# GRX6 (Monothiol glutaredoxin-6) in Saccharomyces cerevisiae [Q12438]

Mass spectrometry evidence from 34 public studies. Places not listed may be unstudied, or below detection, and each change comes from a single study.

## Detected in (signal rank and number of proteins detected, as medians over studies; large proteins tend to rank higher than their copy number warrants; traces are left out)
  cultured cells	no. 2300 of 3800 (29 studies, middle half 1900 to 2400)

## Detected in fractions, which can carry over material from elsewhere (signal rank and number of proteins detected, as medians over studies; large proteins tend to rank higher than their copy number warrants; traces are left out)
  cultured cells, ER membranes, Rtn1 immunoisolation	no. 520 of 2300 (1 study)
  cultured cells, ER membranes, Elo3 immunoisolation	no. 550 of 2100 (1 study)
  cultured cells, 24,000 g pellet	no. 920 of 3400 (1 study)
  cultured cells, 12,000 g pellet	no. 950 of 3600 (1 study)

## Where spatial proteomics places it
  Golgi apparatus (UniProt gives vacuole)	yeast cells

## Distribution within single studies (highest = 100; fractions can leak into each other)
  fractions of cultured cells: carbonate-washed membranes 100, ER membranes, Rtn1 immunoisolation 66, crude membranes 40, whole 17
  fractions of cultured cells: 12,000 g pellet 100, 24,000 g pellet 89, 6,000 g pellet 53, 1,000 g pellet 45, down to cytosol 6

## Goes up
  Zeocin vs untreated, in nhp6a nhp6b double deletion cells — whole-cell extract of alpha-factor G1-arrested Saccharomyces cerevisiae cells — 1.4-fold (n=3)
  8 mM DTT (2 h) vs untreated — whole-cell homogenate of Saccharomyces cerevisiae (strain SSY122) cells grown in SCD medium — 1.6-fold (n=3)
  oleate vs glucose as carbon source — whole cells of Saccharomyces cerevisiae strain BY4741 — 3.7-fold (n=4)

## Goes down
  atg13 pho81 double deletion vs wild type, both under phosphate starvation — Saccharomyces cerevisiae W303-derived yeast cells — 1.8-fold (n=3)
  atg13 deletion vs wild type, both under nitrogen starvation — Saccharomyces cerevisiae W303-derived yeast cells — quantified only in WT N-starved (n=3)
  atg13 pho81 double deletion vs wild type, both under nitrogen starvation — Saccharomyces cerevisiae W303-derived yeast cells — quantified only in WT N-starved (n=3)

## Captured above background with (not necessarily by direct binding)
  ALFA-tagged Lcb1 pull-down vs untagged control pull-down — anti-ALFA pull-downs from Saccharomyces cerevisiae cells — 2.3-fold (n=3)

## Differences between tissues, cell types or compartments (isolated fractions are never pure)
  Elo3-isolated ER membranes vs whole cell lysate — Saccharomyces cerevisiae cells expressing Elo3 bait grown in SCD complete medium — 16-fold higher (n=3)
  Rtn1-isolated ER membranes vs whole cell lysate — Saccharomyces cerevisiae cells expressing Rtn1 bait grown in SCD complete medium — 17-fold higher (n=3)